A0A147BFF6 (Putative secreted protein) in Ixodes ricinus

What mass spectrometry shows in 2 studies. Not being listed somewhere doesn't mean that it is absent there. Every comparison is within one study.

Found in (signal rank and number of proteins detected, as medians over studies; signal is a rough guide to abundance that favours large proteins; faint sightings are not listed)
hemocytes; #13 of 220 (1 study)

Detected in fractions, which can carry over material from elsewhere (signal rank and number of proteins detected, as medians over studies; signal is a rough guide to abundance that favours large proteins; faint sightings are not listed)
hemolymph plasma, blood plasma; #62 of 310 (1 study)

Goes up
6 days after detachment vs unfed, in midgut of adult female Ixodes ricinus ticks: quantified only in 6 days after detach (n=3)